## HDHD3 (Delta-aminolevulinic acid dehydratase) in Gallus gallus

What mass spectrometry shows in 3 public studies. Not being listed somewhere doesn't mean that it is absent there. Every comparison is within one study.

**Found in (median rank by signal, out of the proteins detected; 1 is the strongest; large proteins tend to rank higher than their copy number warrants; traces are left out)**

- liver: #840 of 5300 (1 study)
- brain: #1200 of 6300 (1 study)
- DT40 cells: #1300 of 4100 (1 study)